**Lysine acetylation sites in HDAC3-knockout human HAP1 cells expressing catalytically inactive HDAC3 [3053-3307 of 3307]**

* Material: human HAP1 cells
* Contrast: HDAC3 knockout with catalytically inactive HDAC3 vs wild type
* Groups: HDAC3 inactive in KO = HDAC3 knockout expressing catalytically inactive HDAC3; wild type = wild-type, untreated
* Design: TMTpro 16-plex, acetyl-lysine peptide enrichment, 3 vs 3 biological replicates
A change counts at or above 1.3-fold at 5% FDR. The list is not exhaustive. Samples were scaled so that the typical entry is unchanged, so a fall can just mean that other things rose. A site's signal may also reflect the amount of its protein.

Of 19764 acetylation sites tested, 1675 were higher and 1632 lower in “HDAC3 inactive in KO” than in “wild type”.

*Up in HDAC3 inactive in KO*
SAFB K423 (Scaffold attachment factor B1) [Q15424]: 1.3-fold, 3/3 agree, q=0.03; ZNF500 K435 (Zinc finger protein 500) [O60304]: 1.3-fold, 3/3 agree, q=0.04; UPF3B K52 (Regulator of nonsense transcripts 3B) [Q9BZI7]: 1.3-fold, 3/3 agree, q=0.04; ZNF687 K336 (Zinc finger protein 687) [Q8N1G0]: 1.3-fold, 3/3 agree, q=0.03; PWP1 K24 (Periodic tryptophan protein 1 homolog) [Q13610]: 1.3-fold, 3/3 agree, q=0.03; PELP1 K216 (Proline-, glutamic acid- and leucine-rich protein 1) [Q8IZL8]: 1.3-fold, 3/3 agree, q=0.03; RRP12 K186 (RRP12-like protein) [Q5JTH9]: 1.3-fold, 3/3 agree, q=0.04; YWHAZ K9 (14-3-3 protein zeta/delta) [P63104]: 1.3-fold, 3/3 agree, q=0.04; BCORL1 K83 (BCL-6 corepressor-like protein 1) [Q5H9F3]: 1.3-fold, 3/3 agree, q=0.04; PRPF19 K244 (Pre-mRNA-processing factor 19) [Q9UMS4]: 1.3-fold, 3/3 agree, q=0.04; CBX2 K427 (Chromobox protein homolog 2) [Q14781]: 1.3-fold, 3/3 agree, q=0.03; TRIM24 K227 (Transcription intermediary factor 1-alpha) [O15164]: 1.3-fold, 3/3 agree, q=0.03; DPF2 K18 (Zinc finger protein ubi-d4) [Q92785]: 1.3-fold, 3/3 agree, q=0.04; TCOF1 K528 (Treacle protein) [Q13428]: 1.3-fold, 3/3 agree, q=0.05; SF3B2 K543 (Splicing factor 3B subunit 2) [Q13435]: 1.3-fold, 3/3 agree, q=0.04; SMC3 K751 (Structural maintenance of chromosomes protein 3) [Q9UQE7]: 1.3-fold, 3/3 agree, q=0.05; GIGYF2 K515 (GRB10-interacting GYF protein 2) [Q6Y7W6]: 1.3-fold, 3/3 agree, q=0.03; CHD2 K462 (Chromodomain-helicase-DNA-binding protein 2) [O14647]: 1.3-fold, 3/3 agree, q=0.03; EEF1D K143 (Elongation factor 1-delta) [P29692]: 1.3-fold, 3/3 agree, q=0.04; UTP20 K2168 (Small subunit processome component 20 homolog) [O75691]: 1.3-fold, 3/3 agree, q=0.04; TOP2A K1068 (DNA topoisomerase 2-alpha) [P11388]: 1.3-fold, 3/3 agree, q=0.05; NSD2 K745 (Histone-lysine N-methyltransferase NSD2) [O96028]: 1.3-fold, 3/3 agree, q=0.03; MDN1 K4132 (Midasin) [Q9NU22]: 1.3-fold, 3/3 agree, q=0.04; PXN K407 (Paxillin) [P49023]: 1.3-fold, 3/3 agree, q=0.05; MDC1 K1722 (Mediator of DNA damage checkpoint protein 1) [Q14676]: 1.3-fold, 3/3 agree, q=0.03; U2AF2 K462 (Splicing factor U2AF 65 kDa subunit) [P26368]: 1.3-fold, 3/3 agree, q=0.04; MSL1 K130 (Male-specific lethal 1 homolog) [Q68DK7]: 1.3-fold, 3/3 agree, q=0.04; RANBP2 K2433 (E3 SUMO-protein ligase RanBP2) [P49792]: 1.3-fold, 3/3 agree, q=0.03; SF3B1 K1102 (Splicing factor 3B subunit 1) [O75533]: 1.3-fold, 3/3 agree, q=0.04.
PES1 K26 (Pescadillo homolog) [O00541]: 1.3-fold, 3/3 agree, q=0.03; MEN1 K502 (Menin) [O00255]: 1.3-fold, 3/3 agree, q=0.03; NHP2 K69 (H/ACA ribonucleoprotein complex subunit 2) [Q9NX24]: 1.3-fold, 3/3 agree, q=0.04; MSL1 K353 (Male-specific lethal 1 homolog) [Q68DK7]: 1.3-fold, 3/3 agree, q=0.05; CDYL K575 (Chromodomain Y-like protein) [Q9Y232]: 1.3-fold, 3/3 agree, q=0.04; POLR3A K722 (DNA-directed RNA polymerase III subunit RPC1) [O14802]: 1.3-fold, 3/3 agree, q=0.04; DDX42 K298 (ATP-dependent RNA helicase DDX42) [Q86XP3]: 1.3-fold, 3/3 agree, q=0.04; RBM4 K97 (RNA-binding protein 4) [Q9BWF3]: 1.3-fold, 3/3 agree, q=0.04; ZNF143 K396 (Zinc finger protein 143) [P52747]: 1.3-fold, 3/3 agree, q=0.05; CEBPZ K221 (CCAAT/enhancer-binding protein zeta) [Q03701]: 1.3-fold, 3/3 agree, q=0.03; RNF213 K353 (E3 ubiquitin-protein ligase RNF213) [Q63HN8]: 1.3-fold, 3/3 agree, q=0.04; SMARCA5 K418 (SWI/SNF-related matrix-associated actin-dependent regulator of chromatin subfamily A member 5) [O60264]: 1.3-fold, 3/3 agree, q=0.03; RANBP2 K1350 (E3 SUMO-protein ligase RanBP2) [P49792]: 1.3-fold, 3/3 agree, q=0.03; PPAN K352 (Suppressor of SWI4 1 homolog) [Q9NQ55]: 1.3-fold, 3/3 agree, q=0.04; PPHLN1 K297 (Periphilin-1) [Q8NEY8]: 1.3-fold, 3/3 agree, q=0.05; DNM2 K535 (Dynamin-2) [P50570]: 1.3-fold, 3/3 agree, q=0.03; PICALM K570 (Phosphatidylinositol-binding clathrin assembly protein) [Q13492]: 1.3-fold, 3/3 agree, q=0.05; PRR12 K348 (Proline-rich protein 12) [Q9ULL5]: 1.3-fold, 3/3 agree, q=0.03; DDX21 K600 (Nucleolar RNA helicase 2) [Q9NR30]: 1.3-fold, 3/3 agree, q=0.04; TASOR2 K490 (Protein TASOR 2) [Q5VWN6]: 1.3-fold, 3/3 agree, q=0.03; CENPF K565 (Centromere protein F) [P49454]: 1.3-fold, 3/3 agree, q=0.04; KRI1 K475 (Protein KRI1 homolog) [Q8N9T8]: 1.3-fold, 3/3 agree, q=0.03; TOP2A K440 (DNA topoisomerase 2-alpha) [P11388]: 1.3-fold, 3/3 agree, q=0.04; RSL1D1 K207 (Ribosomal L1 domain-containing protein 1) [O76021]: 1.3-fold, 3/3 agree, q=0.04; MDN1 K1330 (Midasin) [Q9NU22]: 1.3-fold, 3/3 agree, q=0.04; UTP20 K1402 (Small subunit processome component 20 homolog) [O75691]: 1.3-fold, 3/3 agree, q=0.03; THRAP3 K711 (Thyroid hormone receptor-associated protein 3) [Q9Y2W1]: 1.3-fold, 3/3 agree, q=0.05; MYH9 K821 (Myosin-9) [P35579]: 1.3-fold, 3/3 agree, q=0.04; HNRNPAB K125 (Heterogeneous nuclear ribonucleoprotein A/B) [Q99729]: 1.3-fold, 3/3 agree, q=0.04.
TP53BP1 K217 (TP53-binding protein 1) [Q12888]: 1.3-fold, 3/3 agree, q=0.03; MRGBP K200 (MRG/MORF4L-binding protein) [Q9NV56]: 1.3-fold, 3/3 agree, q=0.04; USP9X K548 (Ubiquitin carboxyl-terminal hydrolase 9X) [Q93008]: 1.3-fold, 3/3 agree, q=0.03; BCORL1 K975 (BCL-6 corepressor-like protein 1) [Q5H9F3]: 1.3-fold, 3/3 agree, q=0.03; PRPF6 K680 (Pre-mRNA-processing factor 6) [O94906]: 1.3-fold, 3/3 agree, q=0.03; PUM3 K87 (Pumilio homolog 3) [Q15397]: 1.3-fold, 3/3 agree, q=0.03; TWIST1 K33 (Twist-related protein 1) [Q15672]: 1.3-fold, 3/3 agree, q=0.04; NUP98 K1122 (Nuclear pore complex protein Nup98-Nup96) [P52948]: 1.3-fold, 3/3 agree, q=0.04; ACTN1 K492 (Alpha-actinin-1) [P12814]: 1.3-fold, 3/3 agree, q=0.03; FLNA K1399 (Filamin-A) [P21333]: 1.3-fold, 3/3 agree, q=0.04; SAFB K356 (Scaffold attachment factor B1) [Q15424]: 1.3-fold, 3/3 agree, q=0.05; CTNNA1 K842 (Catenin alpha-1) [P35221]: 1.3-fold, 3/3 agree, q=0.05; PHF6 K295 (PHD finger protein 6) [Q8IWS0]: 1.3-fold, 3/3 agree, q=0.03; NASP K455 (Nuclear autoantigenic sperm protein) [P49321]: 1.3-fold, 3/3 agree, q=0.03; NOP53 K143 (Ribosome biogenesis protein NOP53) [Q9NZM5]: 1.3-fold, 3/3 agree, q=0.05; ANLN K452 (Anillin) [Q9NQW6]: 1.3-fold, 3/3 agree, q=0.04; RACGAP1 K305 (Rac GTPase-activating protein 1) [Q9H0H5]: 1.3-fold, 3/3 agree, q=0.05; PAWR K136 (PRKC apoptosis WT1 regulator protein) [Q96IZ0]: 1.3-fold, 3/3 agree, q=0.03; CHD2 K1508 (Chromodomain-helicase-DNA-binding protein 2) [O14647]: 1.3-fold, 3/3 agree, q=0.03; DCAF13 K74 (DDB1- and CUL4-associated factor 13) [Q9NV06]: 1.3-fold, 3/3 agree, q=0.03; SNRPB2 K122 (U2 small nuclear ribonucleoprotein B'') [P08579]: 1.3-fold, 3/3 agree, q=0.04; SF3B1 K333 (Splicing factor 3B subunit 1) [O75533]: 1.3-fold, 3/3 agree, q=0.04; ZEB1 K958 (Zinc finger E-box-binding homeobox 1) [P37275]: 1.3-fold, 3/3 agree, q=0.03; AK4 K60 (Adenylate kinase 4, mitochondrial) [P27144]: 1.3-fold, 3/3 agree, q=0.05; RRP1B K741 (Ribosomal RNA processing protein 1 homolog B) [Q14684]: 1.3-fold, 3/3 agree, q=0.05; SDAD1 K254 (Protein SDA1 homolog) [Q9NVU7]: 1.3-fold, 3/3 agree, q=0.03; ZNF292 K1342 (Zinc finger protein 292) [O60281]: 1.3-fold, 3/3 agree, q=0.05; ADNP K427 (Activity-dependent neuroprotector homeobox protein) [Q9H2P0]: 1.3-fold, 3/3 agree, q=0.04; CENPF K2800 (Centromere protein F) [P49454]: 1.3-fold, 3/3 agree, q=0.04.
CTDSPL2 K53 (CTD small phosphatase-like protein 2) [Q05D32]: 1.3-fold, 3/3 agree, q=0.04; DDX18 K645 (ATP-dependent RNA helicase DDX18) [Q9NVP1]: 1.3-fold, 3/3 agree, q=0.03; ZMYM4 K749 (Zinc finger MYM-type protein 4) [Q5VZL5]: 1.3-fold, 3/3 agree, q=0.03; FAM83D K300 (Protein FAM83D) [Q9H4H8]: 1.3-fold, 3/3 agree, q=0.05; MLLT1 K469 (Protein ENL) [Q03111]: 1.3-fold, 3/3 agree, q=0.04; VIRMA K887 (Protein virilizer homolog) [Q69YN4]: 1.3-fold, 3/3 agree, q=0.03; UTP3 K310 (Something about silencing protein 10) [Q9NQZ2]: 1.3-fold, 3/3 agree, q=0.05; MRGBP K185 (MRG/MORF4L-binding protein) [Q9NV56]: 1.3-fold, 3/3 agree, q=0.03; SMCHD1 K1441 (Structural maintenance of chromosomes flexible hinge domain-containing protein 1) [A6NHR9]: 1.3-fold, 3/3 agree, q=0.05; HNRNPM K685 (Heterogeneous nuclear ribonucleoprotein M) [P52272]: 1.3-fold, 3/3 agree, q=0.05; SIN3A K875 (Paired amphipathic helix protein Sin3a) [Q96ST3]: 1.3-fold, 3/3 agree, q=0.03; NSD2 K737 (Histone-lysine N-methyltransferase NSD2) [O96028]: 1.3-fold, 3/3 agree, q=0.04; MDC1 K539 (Mediator of DNA damage checkpoint protein 1) [Q14676]: 1.3-fold, 3/3 agree, q=0.04; RBMS1 K204 (RNA-binding motif, single-stranded-interacting protein 1) [P29558]: 1.3-fold, 3/3 agree, q=0.04; ZC3H11A K553 (Zinc finger CCCH domain-containing protein 11A) [O75152]: 1.3-fold, 3/3 agree, q=0.04; MCM5 K218 (DNA replication licensing factor MCM5) [P33992]: 1.3-fold, 3/3 agree, q=0.05; BCAR2 K511 (Transcriptional-regulating factor 1) [Q05GC8]: 1.3-fold, 3/3 agree, q=0.05; SF1 K15 (Splicing factor 1) [Q15637]: 1.3-fold, 3/3 agree, q=0.04; RRP1B K38 (Ribosomal RNA processing protein 1 homolog B) [Q14684]: 1.3-fold, 3/3 agree, q=0.03; ZC3H13 K1535 (Zinc finger CCCH domain-containing protein 13) [Q5T200]: 1.3-fold, 3/3 agree, q=0.04; PAK1IP1 K117 (p21-activated protein kinase-interacting protein 1) [Q9NWT1]: 1.3-fold, 3/3 agree, q=0.04; TRRAP K3558 (Transformation/transcription domain-associated protein) [Q9Y4A5]: 1.3-fold, 3/3 agree, q=0.04; GLI3 K1280 (Transcriptional activator GLI3) [P10071]: 1.3-fold, 3/3 agree, q=0.05; SF3B1 K554 (Splicing factor 3B subunit 1) [O75533]: 1.3-fold, 3/3 agree, q=0.04; PHIP K1322 (PH-interacting protein) [Q8WWQ0]: 1.3-fold, 3/3 agree, q=0.04; MAP1B K2070 (Microtubule-associated protein 1B) [P46821]: 1.3-fold, 3/3 agree, q=0.05; POP7 K54 (Ribonuclease P protein subunit p20) [O75817]: 1.3-fold, 3/3 agree, q=0.05; ZNF24 K277 (Zinc finger protein 24) [P17028]: 1.3-fold, 3/3 agree, q=0.04; NUP50 K361 (Nuclear pore complex protein Nup50) [Q9UKX7]: 1.3-fold, 3/3 agree, q=0.05.
NUP205 K1230 (Nuclear pore complex protein Nup205) [Q92621]: 1.3-fold, 3/3 agree, q=0.04; LTV1 K453 (Protein LTV1 homolog) [Q96GA3]: 1.3-fold, 3/3 agree, q=0.05; MYH10 K33 (Myosin-10) [P35580]: 1.3-fold, 3/3 agree, q=0.03; RBMS1 K229 (RNA-binding motif, single-stranded-interacting protein 1) [P29558]: 1.3-fold, 3/3 agree, q=0.04; RANBP2 K794 (E3 SUMO-protein ligase RanBP2) [P49792]: 1.3-fold, 3/3 agree, q=0.05; LARP4B K700 (La-related protein 4B) [Q92615]: 1.3-fold, 3/3 agree, q=0.05; SMU1 K200 (WD40 repeat-containing protein SMU1) [Q2TAY7]: 1.3-fold, 3/3 agree, q=0.04; PDCD11 K1849 (Protein RRP5 homolog) [Q14690]: 1.3-fold, 3/3 agree, q=0.04; CTCF K496 (Transcriptional repressor CTCF) [P49711]: 1.3-fold, 3/3 agree, q=0.03; MYH10 K1055 (Myosin-10) [P35580]: 1.3-fold, 3/3 agree, q=0.04; BUB1B K438 (Mitotic checkpoint serine/threonine-protein kinase BUB1 beta) [O60566]: 1.3-fold, 3/3 agree, q=0.03; RRP1B K632 (Ribosomal RNA processing protein 1 homolog B) [Q14684]: 1.3-fold, 3/3 agree, q=0.04; SQLE K426 (Squalene monooxygenase) [Q14534]: 1.3-fold, 3/3 agree, q=0.04; TRIP12 K1415 (E3 ubiquitin-protein ligase TRIP12) [Q14669]: 1.3-fold, 3/3 agree, q=0.04; DDX55 K228 (ATP-dependent RNA helicase DDX55) [Q8NHQ9]: 1.3-fold, 3/3 agree, q=0.03; PRKDC K2970 (DNA-dependent protein kinase catalytic subunit) [P78527]: 1.3-fold, 3/3 agree, q=0.04; ZC3H7A K469 (Zinc finger CCCH domain-containing protein 7A) [Q8IWR0]: 1.3-fold, 3/3 agree, q=0.04; UTP6 K80 (U3 small nucleolar RNA-associated protein 6 homolog) [Q9NYH9]: 1.3-fold, 3/3 agree, q=0.04; BRD2 K614 (Bromodomain-containing protein 2) [P25440]: 1.3-fold, 3/3 agree, q=0.03; JADE3 K371 (Protein Jade-3) [Q92613]: 1.3-fold, 3/3 agree, q=0.05; FASTKD1 K360 (FAST kinase domain-containing protein 1, mitochondrial) [Q53R41]: 1.3-fold, 3/3 agree, q=0.05; RAB15 K75 (Ras-related protein Rab-15) [P59190]: 1.3-fold, 3/3 agree, q=0.04; ASPH K653 (Aspartyl/asparaginyl beta-hydroxylase) [Q12797]: 1.3-fold, 3/3 agree, q=0.05; INTS1 K47 (Integrator complex subunit 1) [Q8N201]: 1.3-fold, 3/3 agree, q=0.04; SUPT16H K79 (FACT complex subunit SPT16) [Q9Y5B9]: 1.3-fold, 3/3 agree, q=0.05; CTTN K198 (Src substrate cortactin) [Q14247]: 1.3-fold, 3/3 agree, q=0.04; ARID1A K51 (AT-rich interactive domain-containing protein 1A) [O14497]: 1.3-fold, 3/3 agree, q=0.03; RSL1D1 K461 (Ribosomal L1 domain-containing protein 1) [O76021]: 1.3-fold, 3/3 agree, q=0.04; LMNA K155 (Prelamin-A/C) [P02545]: 1.3-fold, 3/3 agree, q=0.05.
TRIP12 K815 (E3 ubiquitin-protein ligase TRIP12) [Q14669]: 1.3-fold, 3/3 agree, q=0.05; RAE1 K111 (mRNA export factor RAE1) [P78406]: 1.3-fold, 3/3 agree, q=0.05; QSER1 K368 (Glutamine and serine-rich protein 1) [Q2KHR3]: 1.3-fold, 3/3 agree, q=0.03; RAE1 K349 (mRNA export factor RAE1) [P78406]: 1.3-fold, 3/3 agree, q=0.05.

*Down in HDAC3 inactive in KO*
RPL26 K136 (Large ribosomal subunit protein uL24) [P61254]: 1.3-fold, 3/3 agree, q=0.04; MARCKSL1 K99 (MARCKS-related protein) [P49006]: 1.3-fold, 3/3 agree, q=0.04; H1-4 K63 (Histone H1.4) [P10412]: 1.3-fold, 3/3 agree, q=0.04; EIF2B5 K108 (Translation initiation factor eIF2B subunit epsilon) [Q13144]: 1.3-fold, 3/3 agree, q=0.05; FEN1 K354 (Flap endonuclease 1) [P39748]: 1.3-fold, 3/3 agree, q=0.03; HDLBP K494 (Vigilin) [Q00341]: 1.3-fold, 3/3 agree, q=0.04; MYO5A K379 (Unconventional myosin-Va) [Q9Y4I1]: 1.3-fold, 3/3 agree, q=0.03; PSMA5 K203 (Proteasome subunit alpha type-5) [P28066]: 1.3-fold, 3/3 agree, q=0.04; TRIM25 K345 (E3 ubiquitin/ISG15 ligase TRIM25) [Q14258]: 1.3-fold, 3/3 agree, q=0.03; DENND4A K1235 (C-myc promoter-binding protein) [Q7Z401]: 1.3-fold, 3/3 agree, q=0.04.
GAK K1278 (Cyclin-G-associated kinase) [O14976]: 1.3-fold, 3/3 agree, q=0.04; CSE1L K832 (Exportin-2) [P55060]: 1.3-fold, 3/3 agree, q=0.05; GPI K73 (Glucose-6-phosphate isomerase) [P06744]: 1.3-fold, 3/3 agree, q=0.05; ACLY K151 (ATP-citrate synthase) [P53396]: 1.3-fold, 3/3 agree, q=0.04; LAP3 K469 (Cytosol aminopeptidase) [P28838]: 1.3-fold, 3/3 agree, q=0.05; ENO1 K126 (Alpha-enolase) [P06733]: 1.3-fold, 3/3 agree, q=0.05; SPTAN1 K1630 (Spectrin alpha chain, non-erythrocytic 1) [Q13813]: 1.3-fold, 3/3 agree, q=0.03; ATP1B1 K21 (Sodium/potassium-transporting ATPase subunit beta-1) [P05026]: 1.3-fold, 3/3 agree, q=0.04; NAMPT K469 (Nicotinamide phosphoribosyltransferase) [P43490]: 1.3-fold, 3/3 agree, q=0.04; CIAPIN1 K96 (Anamorsin) [Q6FI81]: 1.3-fold, 3/3 agree, q=0.03.
DDX3X K55 (ATP-dependent RNA helicase DDX3X) [O00571]: 1.3-fold, 3/3 agree, q=0.05; STIP1 K100 (Stress-induced-phosphoprotein 1) [P31948]: 1.3-fold, 3/3 agree, q=0.04; TCP1 K243 (T-complex protein 1 subunit alpha) [P17987]: 1.3-fold, 3/3 agree, q=0.05; SUMO2 K21 (Small ubiquitin-related modifier 2) [P61956]: 1.3-fold, 3/3 agree, q=0.04; SPTBN1 K1809 (Spectrin beta chain, non-erythrocytic 1) [Q01082]: 1.3-fold, 3/3 agree, q=0.04; EPRS1 K647 (Bifunctional glutamate/proline--tRNA ligase) [P07814]: 1.3-fold, 3/3 agree, q=0.04; ARHGEF10 K619 (Rho guanine nucleotide exchange factor 10) [O15013]: 1.3-fold, 3/3 agree, q=0.04; CNBP K118 (CCHC-type zinc finger nucleic acid binding protein) [P62633]: 1.3-fold, 3/3 agree, q=0.04; AIP K210 (AH receptor-interacting protein) [O00170]: 1.3-fold, 3/3 agree, q=0.05; SPTBN1 K784 (Spectrin beta chain, non-erythrocytic 1) [Q01082]: 1.3-fold, 3/3 agree, q=0.05.
RACK1 K183 (Small ribosomal subunit protein RACK1) [P63244]: 1.3-fold, 3/3 agree, q=0.05; OXCT1 K173 (Succinyl-CoA:3-ketoacid coenzyme A transferase 1, mitochondrial) [P55809]: 1.3-fold, 3/3 agree, q=0.03; SMC4 K106 (Structural maintenance of chromosomes protein 4) [Q9NTJ3]: 1.3-fold, 3/3 agree, q=0.04; CYBC1 K87 (Cytochrome b-245 chaperone 1) [Q9BQA9]: 1.3-fold, 3/3 agree, q=0.03; EIF2D K484 (Eukaryotic translation initiation factor 2D) [P41214]: 1.3-fold, 3/3 agree, q=0.04; TRMT10C K265 (tRNA methyltransferase 10 homolog C) [Q7L0Y3]: 1.3-fold, 3/3 agree, q=0.04; GARS1 K85 (Glycine--tRNA ligase) [P41250]: 1.3-fold, 3/3 agree, q=0.03; ARMT1 K46 (Damage-control phosphatase ARMT1) [Q9H993]: 1.3-fold, 3/3 agree, q=0.04; AFG2A K674 (ATPase family gene 2 protein homolog A) [Q8NB90]: 1.3-fold, 3/3 agree, q=0.04; UCK2 K202 (Uridine-cytidine kinase 2) [Q9BZX2]: 1.3-fold, 3/3 agree, q=0.05.
MTHFD1 K66 (C-1-tetrahydrofolate synthase, cytoplasmic) [P11586]: 1.3-fold, 3/3 agree, q=0.04; MDH1 K312 (Malate dehydrogenase, cytoplasmic) [P40925]: 1.3-fold, 3/3 agree, q=0.04; CCT8 K235 (T-complex protein 1 subunit theta) [P50990]: 1.3-fold, 3/3 agree, q=0.05; ATP5PB K238 (ATP synthase peripheral stalk subunit b, mitochondrial) [P24539]: 1.3-fold, 3/3 agree, q=0.04; PGD K316 (6-phosphogluconate dehydrogenase, decarboxylating) [P52209]: 1.3-fold, 3/3 agree, q=0.05; GTSF1 K47 (Gametocyte-specific factor 1) [Q8WW33]: 1.3-fold, 3/3 agree, q=0.04; PSMA6 K102 (Proteasome subunit alpha type-6) [P60900]: 1.3-fold, 3/3 agree, q=0.04; DAGLB K509 (Diacylglycerol lipase-beta) [Q8NCG7]: 1.3-fold, 3/3 agree, q=0.04; CCT7 K67 (T-complex protein 1 subunit eta) [Q99832]: 1.3-fold, 3/3 agree, q=0.04; FIS1 K25 (Mitochondrial fission 1 protein) [Q9Y3D6]: 1.3-fold, 3/3 agree, q=0.04.
NUCB1 K81 (Nucleobindin-1) [Q02818]: 1.3-fold, 3/3 agree, q=0.05; GRIPAP1 K590 (GRIP1-associated protein 1) [Q4V328]: 1.3-fold, 3/3 agree, q=0.04; EIF5B K1085 (Eukaryotic translation initiation factor 5B) [O60841]: 1.3-fold, 3/3 agree, q=0.04; CAND1 K441 (Cullin-associated NEDD8-dissociated protein 1) [Q86VP6]: 1.3-fold, 3/3 agree, q=0.03; CCT5 K265 (T-complex protein 1 subunit epsilon) [P48643]: 1.3-fold, 3/3 agree, q=0.04; TSNAX K247 (Translin-associated protein X) [Q99598]: 1.3-fold, 3/3 agree, q=0.04; NFATC2IP K268 (NFATC2-interacting protein) [Q8NCF5]: 1.3-fold, 3/3 agree, q=0.05; PAFAH1B1 K368 (Platelet-activating factor acetylhydrolase IB subunit beta) [P43034]: 1.3-fold, 3/3 agree, q=0.04; POC1A K390 (POC1 centriolar protein homolog A) [Q8NBT0]: 1.3-fold, 3/3 agree, q=0.04; XPO7 K302 (Exportin-7) [Q9UIA9]: 1.3-fold, 3/3 agree, q=0.05.
CISD1 K37 (CDGSH iron-sulfur domain-containing protein 1) [Q9NZ45]: 1.3-fold, 3/3 agree, q=0.05; CBS K405 (Cystathionine beta-synthase) [P35520]: 1.3-fold, 3/3 agree, q=0.04; EIF3G K274 (Eukaryotic translation initiation factor 3 subunit G) [O75821]: 1.3-fold, 3/3 agree, q=0.05; RPA1 K511 (Replication protein A 70 kDa DNA-binding subunit) [P27694]: 1.3-fold, 3/3 agree, q=0.04; FARSA K117 (Phenylalanine--tRNA ligase alpha subunit) [Q9Y285]: 1.3-fold, 3/3 agree, q=0.05; USP15 K125 (Ubiquitin carboxyl-terminal hydrolase 15) [Q9Y4E8]: 1.3-fold, 3/3 agree, q=0.05; HMGB3 K145 (High mobility group protein B3) [O15347]: 1.3-fold, 3/3 agree, q=0.05; PRKRA K84 (Interferon-inducible double-stranded RNA-dependent protein kinase activator A) [O75569]: 1.3-fold, 3/3 agree, q=0.04; HMGB1 K43 (High mobility group protein B1) [P09429]: 1.3-fold, 3/3 agree, q=0.05; RAB8A K176 (Ras-related protein Rab-8A) [P61006]: 1.3-fold, 3/3 agree, q=0.04.
HDGF K11 (Hepatoma-derived growth factor) [P51858]: 1.3-fold, 3/3 agree, q=0.05; YWHAH K142 (14-3-3 protein eta) [Q04917]: 1.3-fold, 3/3 agree, q=0.04; COX17 K17 (Cytochrome c oxidase copper chaperone) [Q14061]: 1.3-fold, 3/3 agree, q=0.05; TUBA1C K163 (Tubulin alpha-1C chain) [Q9BQE3]: 1.3-fold, 3/3 agree, q=0.05; IDE K217 (Insulin-degrading enzyme) [P14735]: 1.3-fold, 3/3 agree, q=0.04; XRCC6 K129 (X-ray repair cross-complementing protein 6) [P12956]: 1.3-fold, 3/3 agree, q=0.05; PRKACA K73 (cAMP-dependent protein kinase catalytic subunit alpha) [P17612]: 1.3-fold, 3/3 agree, q=0.05; SLC30A1 K444 (Proton-coupled zinc antiporter SLC30A1) [Q9Y6M5]: 1.3-fold, 3/3 agree, q=0.04; HPF1 K149 (Histone PARylation factor 1) [Q9NWY4]: 1.3-fold, 3/3 agree, q=0.04; HDLBP K179 (Vigilin) [Q00341]: 1.3-fold, 3/3 agree, q=0.04.
TTLL12 K100 (Tubulin--tyrosine ligase-like protein 12) [Q14166]: 1.3-fold, 3/3 agree, q=0.04; RPS15 K58 (40S ribosomal protein S15) [P62841]: 1.3-fold, 3/3 agree, q=0.04; PSMA3 K179 (Proteasome subunit alpha type-3) [P25788]: 1.3-fold, 3/3 agree, q=0.04; CCT7 K148 (T-complex protein 1 subunit eta) [Q99832]: 1.3-fold, 3/3 agree, q=0.05; TBCD K1076 (Tubulin-specific chaperone D) [Q9BTW9]: 1.3-fold, 3/3 agree, q=0.03; ADSL K134 (Adenylosuccinate lyase) [P30566]: 1.3-fold, 3/3 agree, q=0.04; DPYSL5 K504 (Dihydropyrimidinase-related protein 5) [Q9BPU6]: 1.3-fold, 3/3 agree, q=0.04; DCTN1 K390 (Dynactin subunit 1) [Q14203]: 1.3-fold, 3/3 agree, q=0.04; TBCD K453 (Tubulin-specific chaperone D) [Q9BTW9]: 1.3-fold, 3/3 agree, q=0.04; FKBP1A K53 (Peptidyl-prolyl cis-trans isomerase FKBP1A) [P62942]: 1.3-fold, 3/3 agree, q=0.03.
SYNCRIP K297 (Heterogeneous nuclear ribonucleoprotein Q) [O60506]: 1.3-fold, 3/3 agree, q=0.05; TIGAR K91 (Fructose-2,6-bisphosphatase TIGAR) [Q9NQ88]: 1.3-fold, 3/3 agree, q=0.04; TOX3 K239 (TOX high mobility group box family member 3) [O15405]: 1.3-fold, 3/3 agree, q=0.04; NAA50 K152 (N-alpha-acetyltransferase 50) [Q9GZZ1]: 1.3-fold, 3/3 agree, q=0.05; VPS35 K31 (Vacuolar protein sorting-associated protein 35) [Q96QK1]: 1.3-fold, 3/3 agree, q=0.03; YWHAH K77 (14-3-3 protein eta) [Q04917]: 1.3-fold, 3/3 agree, q=0.04; NPEPPS K163 (Puromycin-sensitive aminopeptidase) [P55786]: 1.3-fold, 3/3 agree, q=0.04; TOMM34 K205 (Mitochondrial import receptor subunit TOM34) [Q15785]: 1.3-fold, 3/3 agree, q=0.04; CBFB K28 (Core-binding factor subunit beta) [Q13951]: 1.3-fold, 3/3 agree, q=0.04; MTHFD1 K370 (C-1-tetrahydrofolate synthase, cytoplasmic) [P11586]: 1.3-fold, 3/3 agree, q=0.05.
ME1 K353 (NADP-dependent malic enzyme) [P48163]: 1.3-fold, 3/3 agree, q=0.03; GAPVD1 K36 (GTPase-activating protein and VPS9 domain-containing protein 1) [Q14C86]: 1.3-fold, 3/3 agree, q=0.04; MOV10 K71 (Helicase MOV-10) [Q9HCE1]: 1.3-fold, 3/3 agree, q=0.04; FBXO7 K229 (F-box only protein 7) [Q9Y3I1]: 1.3-fold, 3/3 agree, q=0.05; GCN1 K590 (Stalled ribosome sensor GCN1) [Q92616]: 1.3-fold, 3/3 agree, q=0.04; ATP5PD K72 (ATP synthase peripheral stalk subunit d, mitochondrial) [O75947]: 1.3-fold, 3/3 agree, q=0.04.